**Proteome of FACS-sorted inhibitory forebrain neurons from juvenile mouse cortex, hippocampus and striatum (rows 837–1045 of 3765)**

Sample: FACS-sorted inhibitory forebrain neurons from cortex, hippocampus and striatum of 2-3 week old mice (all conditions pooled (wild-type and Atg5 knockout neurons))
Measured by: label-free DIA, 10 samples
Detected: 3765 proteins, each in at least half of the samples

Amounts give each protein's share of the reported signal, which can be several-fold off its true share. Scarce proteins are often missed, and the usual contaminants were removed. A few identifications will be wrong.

{"gene name": "Hm13", "protein": "Signal peptide peptidase", "amount (%)": 0.014, "detected in": "10/10"}
{"gene name": "Ddx19a", "protein": "ATP-dependent RNA helicase DDX19A", "amount (%)": 0.014, "detected in": "10/10"}
{"gene name": "Tbcb", "protein": "Tubulin-folding cofactor B", "amount (%)": 0.014, "detected in": "10/10"}
{"gene name": "Mcts1", "protein": "Malignant T-cell-amplified sequence 1", "amount (%)": 0.014, "detected in": "10/10"}
{"gene name": "Rab5c", "protein": "Ras-related protein Rab-5C", "amount (%)": 0.014, "detected in": "10/10"}
{"gene name": "Pdxp", "protein": "Chronophin", "amount (%)": 0.014, "detected in": "10/10"}
{"gene name": "Kif2a", "protein": "Kinesin-like protein KIF2A", "amount (%)": 0.014, "detected in": "10/10"}
{"gene name": "Arhgap1", "protein": "Rho GTPase-activating protein 1", "amount (%)": 0.014, "detected in": "10/10"}
{"gene name": "Ppp1r7", "protein": "Protein phosphatase 1 regulatory subunit 7", "amount (%)": 0.014, "detected in": "10/10"}
{"gene name": "Elob", "protein": "Elongin-B", "amount (%)": 0.014, "detected in": "10/10"}
{"gene name": "Hsd17b4", "protein": "Peroxisomal multifunctional enzyme type 2", "amount (%)": 0.014, "detected in": "10/10"}
{"gene name": "Son", "protein": "Protein SON", "amount (%)": 0.014, "detected in": "10/10"}
{"gene name": "Mthfd1", "protein": "C-1-tetrahydrofolate synthase, cytoplasmic", "amount (%)": 0.014, "detected in": "10/10"}
{"gene name": "Cyp51a1", "protein": "Lanosterol 14-alpha demethylase", "amount (%)": 0.014, "detected in": "10/10"}
{"gene name": "Copg1", "protein": "Coatomer subunit gamma-1", "amount (%)": 0.014, "detected in": "10/10"}
{"gene name": "Atox1", "protein": "Copper transport protein ATOX1", "amount (%)": 0.014, "detected in": "10/10"}
{"gene name": "Asah1", "protein": "Acid ceramidase", "amount (%)": 0.014, "detected in": "10/10"}
{"gene name": "Slc32a1", "protein": "Vesicular inhibitory amino acid transporter", "amount (%)": 0.014, "detected in": "10/10"}
{"gene name": "Nrf1", "protein": "Nuclear respiratory factor 1", "amount (%)": 0.014, "detected in": "10/10"}
{"gene name": "Poldip3", "protein": "Polymerase delta-interacting protein 3", "amount (%)": 0.014, "detected in": "10/10"}
{"gene name": "Erlin2", "protein": "Erlin-2", "amount (%)": 0.014, "detected in": "10/10"}
{"gene name": "Slc25a22", "protein": "Mitochondrial glutamate carrier 1", "amount (%)": 0.014, "detected in": "10/10"}
{"gene name": "Eif4g2", "protein": "Eukaryotic translation initiation factor 4 gamma 2", "amount (%)": 0.014, "detected in": "10/10"}
{"gene name": "Emc2", "protein": "ER membrane protein complex subunit 2", "amount (%)": 0.014, "detected in": "10/10"}
{"gene name": "Usp7", "protein": "Ubiquitin carboxyl-terminal hydrolase 7", "amount (%)": 0.014, "detected in": "10/10"}
{"gene name": "Zfr", "protein": "Zinc finger RNA-binding protein", "amount (%)": 0.014, "detected in": "10/10"}
{"gene name": "Glul", "protein": "Glutamine synthetase", "amount (%)": 0.014, "detected in": "10/10"}
{"gene name": "Cfdp1", "protein": "Craniofacial development protein 1", "amount (%)": 0.014, "detected in": "10/10"}
{"gene name": "Cab39", "protein": "Calcium-binding protein 39", "amount (%)": 0.014, "detected in": "10/10"}
{"gene name": "Ncbp1", "protein": "Nuclear cap-binding protein subunit 1", "amount (%)": 0.014, "detected in": "10/10"}
{"gene name": "Ssbp1", "protein": "Single-stranded DNA-binding protein, mitochondrial", "amount (%)": 0.013, "detected in": "10/10"}
{"gene name": "Dad1", "protein": "Dolichyl-diphosphooligosaccharide--protein glycosyltransferase subunit DAD1", "amount (%)": 0.013, "detected in": "10/10"}
{"gene name": "Napa", "protein": "Alpha-soluble NSF attachment protein", "amount (%)": 0.013, "detected in": "10/10"}
{"gene name": "Atp6v1h", "protein": "V-type proton ATPase subunit H", "amount (%)": 0.013, "detected in": "10/10"}
{"gene name": "Vars1", "protein": "Valine--tRNA ligase", "amount (%)": 0.013, "detected in": "10/10"}
{"gene name": "Septin11", "protein": "Septin-11", "amount (%)": 0.013, "detected in": "10/10"}
{"gene name": "Pgp", "protein": "Glycerol-3-phosphate phosphatase", "amount (%)": 0.013, "detected in": "10/10"}
{"gene name": "Hdlbp", "protein": "Vigilin", "amount (%)": 0.013, "detected in": "10/10"}
{"gene name": "Rangap1", "protein": "Ran GTPase-activating protein 1", "amount (%)": 0.013, "detected in": "10/10"}
{"gene name": "Dnm1l", "protein": "Dynamin-1-like protein", "amount (%)": 0.013, "detected in": "10/10"}
{"gene name": "Gltp", "protein": "Glycolipid transfer protein", "amount (%)": 0.013, "detected in": "10/10"}
{"gene name": "Znf512", "protein": "Zinc finger protein 512", "amount (%)": 0.013, "detected in": "10/10"}
{"gene name": "Atp6v1e1", "protein": "V-type proton ATPase subunit E 1", "amount (%)": 0.013, "detected in": "10/10"}
{"gene name": "Ppp3cb", "protein": "Serine/threonine-protein phosphatase 2B catalytic subunit beta isoform", "amount (%)": 0.013, "detected in": "10/10"}
{"gene name": "Cdc16", "protein": "Cell division cycle protein 16 homolog", "amount (%)": 0.013, "detected in": "10/10"}
{"gene name": "Ap2a2", "protein": "AP-2 complex subunit alpha-2", "amount (%)": 0.013, "detected in": "10/10"}
{"gene name": "Cops4", "protein": "COP9 signalosome complex subunit 4", "amount (%)": 0.013, "detected in": "10/10"}
{"gene name": "Ncln", "protein": "BOS complex subunit NCLN", "amount (%)": 0.013, "detected in": "10/10"}
{"gene name": "Acaa2", "protein": "3-ketoacyl-CoA thiolase, mitochondrial", "amount (%)": 0.013, "detected in": "10/10"}
{"gene name": "Ash2l", "protein": "Set1/Ash2 histone methyltransferase complex subunit ASH2", "amount (%)": 0.013, "detected in": "10/10"}
{"gene name": "Vps29", "protein": "Vacuolar protein sorting-associated protein 29", "amount (%)": 0.013, "detected in": "10/10"}
{"gene name": "Smap2", "protein": "Stromal membrane-associated protein 2", "amount (%)": 0.013, "detected in": "10/10"}
{"gene name": "Mcm3", "protein": "DNA replication licensing factor MCM3", "amount (%)": 0.013, "detected in": "10/10"}
{"gene name": "Arf5", "protein": "ADP-ribosylation factor 5", "amount (%)": 0.013, "detected in": "10/10"}
{"gene name": "Prdx4", "protein": "Peroxiredoxin-4", "amount (%)": 0.013, "detected in": "10/10"}
{"gene name": "Gps1", "protein": "COP9 signalosome complex subunit 1", "amount (%)": 0.013, "detected in": "10/10"}
{"gene name": "Epm2aip1", "protein": "EPM2A-interacting protein 1", "amount (%)": 0.013, "detected in": "10/10"}
{"gene name": "Rala", "protein": "Ras-related protein Ral-A", "amount (%)": 0.013, "detected in": "10/10"}
{"gene name": "Acads", "protein": "Short-chain specific acyl-CoA dehydrogenase, mitochondrial", "amount (%)": 0.013, "detected in": "10/10"}
{"gene name": "Atxn10", "protein": "Ataxin-10", "amount (%)": 0.013, "detected in": "10/10"}
{"gene name": "Csk", "protein": "Tyrosine-protein kinase CSK", "amount (%)": 0.013, "detected in": "10/10"}
{"gene name": "Skp1", "protein": "S-phase kinase-associated protein 1", "amount (%)": 0.013, "detected in": "10/10"}
{"gene name": "Eif3i", "protein": "Eukaryotic translation initiation factor 3 subunit I", "amount (%)": 0.013, "detected in": "10/10"}
{"gene name": "Sf3a2", "protein": "Splicing factor 3A subunit 2", "amount (%)": 0.013, "detected in": "10/10"}
{"gene name": "Stx12", "protein": "Syntaxin-12", "amount (%)": 0.013, "detected in": "10/10"}
{"gene name": "Arpc1a", "protein": "Actin-related protein 2/3 complex subunit 1A", "amount (%)": 0.013, "detected in": "10/10"}
{"gene name": "Sf3a3", "protein": "Splicing factor 3A subunit 3", "amount (%)": 0.013, "detected in": "10/10"}
{"gene name": "Opa1", "protein": "Dynamin-like GTPase OPA1, mitochondrial", "amount (%)": 0.013, "detected in": "10/10"}
{"gene name": "Capza1", "protein": "F-actin-capping protein subunit alpha-1", "amount (%)": 0.013, "detected in": "10/10"}
{"gene name": "Comt", "protein": "Catechol O-methyltransferase", "amount (%)": 0.013, "detected in": "10/10"}
{"gene name": "Trim2", "protein": "Tripartite motif-containing protein 2", "amount (%)": 0.013, "detected in": "10/10"}
{"gene name": "Pgrmc1", "protein": "Membrane-associated progesterone receptor component 1", "amount (%)": 0.013, "detected in": "10/10"}
{"gene name": "Rbm3", "protein": "RNA-binding protein 3", "amount (%)": 0.013, "detected in": "10/10"}
{"gene name": "Dis3", "protein": "Exosome complex exonuclease RRP44", "amount (%)": 0.013, "detected in": "10/10"}
{"gene name": "Cnrip1", "protein": "CB1 cannabinoid receptor-interacting protein 1", "amount (%)": 0.013, "detected in": "10/10"}
{"gene name": "Hsph1", "protein": "Heat shock protein 105 kDa", "amount (%)": 0.013, "detected in": "10/10"}
{"gene name": "Ndufs7", "protein": "NADH dehydrogenase [ubiquinone] iron-sulfur protein 7, mitochondrial", "amount (%)": 0.013, "detected in": "10/10"}
{"gene name": "Mta1", "protein": "Metastasis-associated protein MTA1", "amount (%)": 0.013, "detected in": "10/10"}
{"gene name": "Aldh5a1", "protein": "Succinate-semialdehyde dehydrogenase, mitochondrial", "amount (%)": 0.013, "detected in": "10/10"}
{"gene name": "Tbca", "protein": "Tubulin-specific chaperone A", "amount (%)": 0.013, "detected in": "10/10"}
{"gene name": "Mtarc2", "protein": "Mitochondrial amidoxime reducing component 2", "amount (%)": 0.013, "detected in": "10/10"}
{"gene name": "Hars1", "protein": "Histidine--tRNA ligase, cytoplasmic", "amount (%)": 0.013, "detected in": "10/10"}
{"gene name": "Decr1", "protein": "2,4-dienoyl-CoA reductase [(3E)-enoyl-CoA-producing], mitochondrial", "amount (%)": 0.013, "detected in": "10/10"}
{"gene name": "Champ1", "protein": "Chromosome alignment-maintaining phosphoprotein 1", "amount (%)": 0.013, "detected in": "10/10"}
{"gene name": "Mat2b", "protein": "Methionine adenosyltransferase 2 subunit beta", "amount (%)": 0.013, "detected in": "10/10"}
{"gene name": "Nmral1", "protein": "NmrA-like family domain-containing protein 1", "amount (%)": 0.012, "detected in": "10/10"}
{"gene name": "Mtch2", "protein": "Mitochondrial carrier homolog 2", "amount (%)": 0.012, "detected in": "10/10"}
{"gene name": "Upf1", "protein": "Regulator of nonsense transcripts 1", "amount (%)": 0.012, "detected in": "10/10"}
{"gene name": "Pak1", "protein": "Serine/threonine-protein kinase PAK 1", "amount (%)": 0.012, "detected in": "10/10"}
{"gene name": "Eci1", "protein": "Enoyl-CoA delta isomerase 1, mitochondrial", "amount (%)": 0.012, "detected in": "10/10"}
{"gene name": "Nolc1", "protein": "Nucleolar and coiled-body phosphoprotein 1", "amount (%)": 0.012, "detected in": "10/10"}
{"gene name": "Thoc2", "protein": "THO complex subunit 2", "amount (%)": 0.012, "detected in": "10/10"}
{"gene name": "Bcl7a", "protein": "B-cell CLL/lymphoma 7 protein family member A", "amount (%)": 0.012, "detected in": "10/10"}
{"gene name": "Mcm6", "protein": "DNA replication licensing factor MCM6", "amount (%)": 0.012, "detected in": "10/10"}
{"gene name": "Eif5", "protein": "Eukaryotic translation initiation factor 5", "amount (%)": 0.012, "detected in": "10/10"}
{"gene name": "Cse1l", "protein": "Exportin-2", "amount (%)": 0.012, "detected in": "10/10"}
{"gene name": "Tm9sf3", "protein": "Transmembrane 9 superfamily member 3", "amount (%)": 0.012, "detected in": "10/10"}
{"gene name": "Sec31a", "protein": "Protein transport protein Sec31A", "amount (%)": 0.012, "detected in": "10/10"}
{"gene name": "Mybbp1a", "protein": "Myb-binding protein 1A", "amount (%)": 0.012, "detected in": "10/10"}
{"gene name": "Cggbp1", "protein": "CGG triplet repeat-binding protein 1", "amount (%)": 0.012, "detected in": "10/10"}
{"gene name": "Atxn2l", "protein": "Ataxin-2-like protein", "amount (%)": 0.012, "detected in": "10/10"}
{"gene name": "Blmh", "protein": "Bleomycin hydrolase", "amount (%)": 0.012, "detected in": "10/10"}
{"gene name": "Ssr4", "protein": "Translocon-associated protein subunit delta", "amount (%)": 0.012, "detected in": "10/10"}
{"gene name": "Sec61a1", "protein": "Protein transport protein Sec61 subunit alpha isoform 1", "amount (%)": 0.012, "detected in": "10/10"}
{"gene name": "Cnpy2", "protein": "Protein canopy homolog 2", "amount (%)": 0.012, "detected in": "10/10"}
{"gene name": "Xrcc5", "protein": "X-ray repair cross-complementing protein 5", "amount (%)": 0.012, "detected in": "10/10"}
{"gene name": "Luc7l2", "protein": "Putative RNA-binding protein Luc7-like 2", "amount (%)": 0.012, "detected in": "10/10"}
{"gene name": "Eif2s2", "protein": "Eukaryotic translation initiation factor 2 subunit 2", "amount (%)": 0.012, "detected in": "10/10"}
{"gene name": "Lrrc47", "protein": "Leucine-rich repeat-containing protein 47", "amount (%)": 0.012, "detected in": "10/10"}
{"gene name": "Sfxn3", "protein": "Sideroflexin-3", "amount (%)": 0.012, "detected in": "10/10"}
{"gene name": "Ylpm1", "protein": "YLP motif-containing protein 1", "amount (%)": 0.012, "detected in": "10/10"}
{"gene name": "Rad23b", "protein": "UV excision repair protein RAD23 homolog B", "amount (%)": 0.012, "detected in": "10/10"}
{"gene name": "Slc25a1", "protein": "Tricarboxylate transport protein, mitochondrial", "amount (%)": 0.012, "detected in": "10/10"}
{"gene name": "Chmp1a", "protein": "Charged multivesicular body protein 1a", "amount (%)": 0.012, "detected in": "10/10"}
{"gene name": "Syngr1", "protein": "Synaptogyrin-1", "amount (%)": 0.012, "detected in": "10/10"}
{"gene name": "Cars1", "protein": "Cysteine--tRNA ligase, cytoplasmic", "amount (%)": 0.012, "detected in": "10/10"}
{"gene name": "Cttn", "protein": "Src substrate cortactin", "amount (%)": 0.012, "detected in": "10/10"}
{"gene name": "Eif2a", "protein": "Eukaryotic translation initiation factor 2A", "amount (%)": 0.012, "detected in": "10/10"}
{"gene name": "Ubap2l", "protein": "Ubiquitin-associated protein 2-like", "amount (%)": 0.012, "detected in": "10/10"}
{"gene name": "Mpst", "protein": "3-mercaptopyruvate sulfurtransferase", "amount (%)": 0.012, "detected in": "10/10"}
{"gene name": "Ogt", "protein": "UDP-N-acetylglucosamine--peptide N-acetylglucosaminyltransferase 110 kDa subunit", "amount (%)": 0.012, "detected in": "10/10"}
{"gene name": "Tbl1xr1/Tbl1x", "protein": "F-box-like/WD repeat-containing protein TBL1XR1", "amount (%)": 0.012, "detected in": "10/10"}
{"gene name": "Idi1", "protein": "Isopentenyl-diphosphate Delta-isomerase 1", "amount (%)": 0.012, "detected in": "10/10"}
{"gene name": "Eif3k", "protein": "Eukaryotic translation initiation factor 3 subunit K", "amount (%)": 0.012, "detected in": "10/10"}
{"gene name": "Spin1", "protein": "Spindlin-1", "amount (%)": 0.012, "detected in": "10/10"}
{"gene name": "U2surp", "protein": "U2 snRNP-associated SURP motif-containing protein", "amount (%)": 0.012, "detected in": "10/10"}
{"gene name": "Pds5b", "protein": "Sister chromatid cohesion protein PDS5 homolog B", "amount (%)": 0.012, "detected in": "10/10"}
{"gene name": "Ncdn", "protein": "Neurochondrin", "amount (%)": 0.012, "detected in": "10/10"}
{"gene name": "Gpd1l", "protein": "Glycerol-3-phosphate dehydrogenase 1-like protein", "amount (%)": 0.012, "detected in": "10/10"}
{"gene name": "Srp14", "protein": "Signal recognition particle 14 kDa protein", "amount (%)": 0.012, "detected in": "10/10"}
{"gene name": "Vapb", "protein": "Vesicle-associated membrane protein-associated protein B", "amount (%)": 0.012, "detected in": "10/10"}
{"gene name": "Tsg101", "protein": "Tumor susceptibility gene 101 protein", "amount (%)": 0.012, "detected in": "10/10"}
{"gene name": "Msi2", "protein": "RNA-binding protein Musashi homolog 2", "amount (%)": 0.012, "detected in": "10/10"}
{"gene name": "Actl6a", "protein": "Actin-like protein 6A", "amount (%)": 0.012, "detected in": "10/10"}
{"gene name": "Rbm12", "protein": "RNA-binding protein 12", "amount (%)": 0.012, "detected in": "10/10"}
{"gene name": "Nedd8", "protein": "Ubiquitin-like protein NEDD8", "amount (%)": 0.012, "detected in": "10/10"}
{"gene name": "Sltm", "protein": "SAFB-like transcription modulator", "amount (%)": 0.012, "detected in": "10/10"}
{"gene name": "Septin3", "protein": "Neuronal-specific septin-3", "amount (%)": 0.012, "detected in": "10/10"}
{"gene name": "Eif4b", "protein": "Eukaryotic translation initiation factor 4B", "amount (%)": 0.012, "detected in": "10/10"}
{"gene name": "Ap2b1", "protein": "AP-2 complex subunit beta", "amount (%)": 0.012, "detected in": "10/10"}
{"gene name": "Kif5c", "protein": "Kinesin heavy chain isoform 5C", "amount (%)": 0.012, "detected in": "10/10"}
{"gene name": "Copz1", "protein": "Coatomer subunit zeta-1", "amount (%)": 0.012, "detected in": "10/10"}
{"gene name": "Rps12", "protein": "Small ribosomal subunit protein eS12", "amount (%)": 0.012, "detected in": "8/10"}
{"gene name": "Nop58", "protein": "Nucleolar protein 58", "amount (%)": 0.012, "detected in": "10/10"}
{"gene name": "Eloc", "protein": "Elongin-C", "amount (%)": 0.012, "detected in": "10/10"}
{"gene name": "Abcf1", "protein": "ATP-binding cassette sub-family F member 1", "amount (%)": 0.012, "detected in": "10/10"}
{"gene name": "Sacm1l", "protein": "Phosphatidylinositol-3-phosphatase SAC1", "amount (%)": 0.012, "detected in": "10/10"}
{"gene name": "Eif6", "protein": "Eukaryotic translation initiation factor 6", "amount (%)": 0.012, "detected in": "10/10"}
{"gene name": "Eprs1", "protein": "Bifunctional glutamate/proline--tRNA ligase", "amount (%)": 0.012, "detected in": "10/10"}
{"gene name": "Dnaja2", "protein": "DnaJ homolog subfamily A member 2", "amount (%)": 0.012, "detected in": "10/10"}
{"gene name": "Clint1", "protein": "Clathrin interactor 1", "amount (%)": 0.012, "detected in": "10/10"}
{"gene name": "Iars1", "protein": "Isoleucine--tRNA ligase, cytoplasmic", "amount (%)": 0.012, "detected in": "10/10"}
{"gene name": "Ktn1", "protein": "Kinectin", "amount (%)": 0.011, "detected in": "10/10"}
{"gene name": "Hcls1", "protein": "Hematopoietic lineage cell-specific protein", "amount (%)": 0.011, "detected in": "9/10"}
{"gene name": "Rac3/Rac1", "protein": "Ras-related C3 botulinum toxin substrate 3", "amount (%)": 0.011, "detected in": "9/10"}
{"gene name": "Rsl1d1", "protein": "Ribosomal L1 domain-containing protein 1", "amount (%)": 0.011, "detected in": "10/10"}
{"gene name": "Ddx46", "protein": "Probable ATP-dependent RNA helicase DDX46", "amount (%)": 0.011, "detected in": "10/10"}
{"gene name": "Safb", "protein": "Scaffold attachment factor B1", "amount (%)": 0.011, "detected in": "10/10"}
{"gene name": "Ranbp3", "protein": "Ran-binding protein 3", "amount (%)": 0.011, "detected in": "10/10"}
{"gene name": "Septin8", "protein": "Septin-8", "amount (%)": 0.011, "detected in": "10/10"}
{"gene name": "Bcap31", "protein": "B-cell receptor-associated protein 31", "amount (%)": 0.011, "detected in": "10/10"}
{"gene name": "Lpcat2", "protein": "Lysophosphatidylcholine acyltransferase 2", "amount (%)": 0.011, "detected in": "10/10"}
{"gene name": "Snrpd1", "protein": "Small nuclear ribonucleoprotein Sm D1", "amount (%)": 0.011, "detected in": "10/10"}
{"gene name": "Crip2", "protein": "Cysteine-rich protein 2", "amount (%)": 0.011, "detected in": "10/10"}
{"gene name": "Ermp1", "protein": "Endoplasmic reticulum metallopeptidase 1", "amount (%)": 0.011, "detected in": "10/10"}
{"gene name": "Nup155", "protein": "Nuclear pore complex protein Nup155", "amount (%)": 0.011, "detected in": "10/10"}
{"gene name": "Emc7", "protein": "Endoplasmic reticulum membrane protein complex subunit 7", "amount (%)": 0.011, "detected in": "10/10"}
{"gene name": "Rbm17", "protein": "Splicing factor 45", "amount (%)": 0.011, "detected in": "10/10"}
{"gene name": "Cyb5r3", "protein": "NADH-cytochrome b5 reductase 3", "amount (%)": 0.011, "detected in": "10/10"}
{"gene name": "Abhd12", "protein": "Lysophosphatidylserine lipase ABHD12", "amount (%)": 0.011, "detected in": "10/10"}
{"gene name": "Dclk2", "protein": "Serine/threonine-protein kinase DCLK2", "amount (%)": 0.011, "detected in": "10/10"}
{"gene name": "Adprh", "protein": "ADP-ribosylhydrolase ARH1", "amount (%)": 0.011, "detected in": "10/10"}
{"gene name": "Phf6", "protein": "PHD finger protein 6", "amount (%)": 0.011, "detected in": "10/10"}
{"gene name": "Znf326", "protein": "DBIRD complex subunit ZNF326", "amount (%)": 0.011, "detected in": "10/10"}
{"gene name": "Ptbp1", "protein": "Polypyrimidine tract-binding protein 1", "amount (%)": 0.011, "detected in": "10/10"}
{"gene name": "Nme2", "protein": "Nucleoside diphosphate kinase B", "amount (%)": 0.011, "detected in": "10/10"}
{"gene name": "Psmd5", "protein": "26S proteasome non-ATPase regulatory subunit 5", "amount (%)": 0.011, "detected in": "10/10"}
{"gene name": "Gpm6a", "protein": "Neuronal membrane glycoprotein M6-a", "amount (%)": 0.011, "detected in": "10/10"}
{"gene name": "Arhgef2", "protein": "Rho guanine nucleotide exchange factor 2", "amount (%)": 0.011, "detected in": "10/10"}
{"gene name": "Tmx3", "protein": "Protein disulfide-isomerase TMX3", "amount (%)": 0.011, "detected in": "10/10"}
{"gene name": "Ppp1ca/Ppp1cb/Ppp1cc", "protein": "Serine/threonine-protein phosphatase PP1-alpha catalytic subunit", "amount (%)": 0.011, "detected in": "10/10"}
{"gene name": "Carhsp1", "protein": "Calcium-regulated heat stable protein 1", "amount (%)": 0.011, "detected in": "10/10"}
{"gene name": "Anxa6", "protein": "Annexin A6", "amount (%)": 0.011, "detected in": "10/10"}
{"gene name": "Copg2", "protein": "Coatomer subunit gamma-2", "amount (%)": 0.011, "detected in": "10/10"}
{"gene name": "Acadsb", "protein": "Short/branched chain specific acyl-CoA dehydrogenase, mitochondrial", "amount (%)": 0.011, "detected in": "10/10"}
{"gene name": "Ergic1", "protein": "Endoplasmic reticulum-Golgi intermediate compartment protein 1", "amount (%)": 0.011, "detected in": "10/10"}
{"gene name": "Emc8", "protein": "ER membrane protein complex subunit 8", "amount (%)": 0.011, "detected in": "10/10"}
{"gene name": "Farsb", "protein": "Phenylalanine--tRNA ligase beta subunit", "amount (%)": 0.011, "detected in": "10/10"}
{"gene name": "Sptbn1", "protein": "Spectrin beta chain, non-erythrocytic 1", "amount (%)": 0.011, "detected in": "10/10"}
{"gene name": "Aldh18a1", "protein": "Delta-1-pyrroline-5-carboxylate synthase", "amount (%)": 0.011, "detected in": "10/10"}
{"gene name": "Rnh1", "protein": "Ribonuclease inhibitor", "amount (%)": 0.011, "detected in": "10/10"}
{"gene name": "Dpp3", "protein": "Dipeptidyl peptidase 3", "amount (%)": 0.011, "detected in": "10/10"}
{"gene name": "Ranbp2", "protein": "E3 SUMO-protein ligase RanBP2", "amount (%)": 0.011, "detected in": "10/10"}
{"gene name": "Nudt5", "protein": "ADP-sugar pyrophosphatase", "amount (%)": 0.011, "detected in": "10/10"}
{"gene name": "Naa15", "protein": "N-alpha-acetyltransferase 15, NatA auxiliary subunit", "amount (%)": 0.011, "detected in": "10/10"}
{"gene name": "Ptma", "protein": "Prothymosin alpha", "amount (%)": 0.011, "detected in": "7/10"}
{"gene name": "Dctn1", "protein": "Dynactin subunit 1", "amount (%)": 0.011, "detected in": "10/10"}
{"gene name": "Myg1", "protein": "MYG1 exonuclease", "amount (%)": 0.011, "detected in": "10/10"}
{"gene name": "Alyref", "protein": "THO complex subunit 4", "amount (%)": 0.011, "detected in": "10/10"}
{"gene name": "Hnrnpul1", "protein": "Heterogeneous nuclear ribonucleoprotein U-like protein 1", "amount (%)": 0.011, "detected in": "10/10"}
{"gene name": "Appl1", "protein": "DCC-interacting protein 13-alpha", "amount (%)": 0.011, "detected in": "10/10"}
{"gene name": "Lman1", "protein": "Protein ERGIC-53", "amount (%)": 0.011, "detected in": "10/10"}
{"gene name": "Pycard", "protein": "Apoptosis-associated speck-like protein containing a CARD", "amount (%)": 0.011, "detected in": "9/10"}
{"gene name": "Dnm1", "protein": "Dynamin-1", "amount (%)": 0.011, "detected in": "10/10"}
{"gene name": "Pafah1b1", "protein": "Platelet-activating factor acetylhydrolase IB subunit beta", "amount (%)": 0.011, "detected in": "10/10"}
{"gene name": "Gspt2/Gspt1", "protein": "Eukaryotic peptide chain release factor GTP-binding subunit ERF3B", "amount (%)": 0.011, "detected in": "10/10"}
{"gene name": "Bcas2", "protein": "Pre-mRNA-splicing factor SPF27", "amount (%)": 0.011, "detected in": "10/10"}
{"gene name": "Ppm1g", "protein": "Protein phosphatase 1G", "amount (%)": 0.011, "detected in": "10/10"}
{"gene name": "Eif5b", "protein": "Eukaryotic translation initiation factor 5B", "amount (%)": 0.011, "detected in": "10/10"}